## PA2265 Gluconate dehydrogenase in Pseudomonas aeruginosa

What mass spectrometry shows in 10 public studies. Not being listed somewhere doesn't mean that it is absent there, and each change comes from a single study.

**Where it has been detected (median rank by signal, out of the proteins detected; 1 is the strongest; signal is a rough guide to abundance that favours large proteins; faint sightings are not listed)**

cultured cells (Pseudomonas aeruginosa with Pseudomonas phage WCHPA-P1) [no. 390 of 3400 (1 study)]
cultured cells (Pseudomonas aeruginosa with Pseudomonas phage phiKZ) [no. 640 of 3000 (2 studies, 510 to 770)]
cultured cells [no. 1000 of 3300 (7 studies, 510 to 2800)]

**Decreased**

Pseudomonas aeruginosa clinical isolate LESB58 grown in cation-adjusted Mueller-Hinton broth | carbenicillin (4 h) vs untreated 4 h control | 1.7× (n=4)

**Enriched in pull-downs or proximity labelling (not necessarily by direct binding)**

pull-downs from Pseudomonas aeruginosa PAO1 lysate with immobilized DXPS-ABP 1 adducts | DXPS-ABP 1 adduct pull-down vs biotin control | 2× (n=3, technical repeats)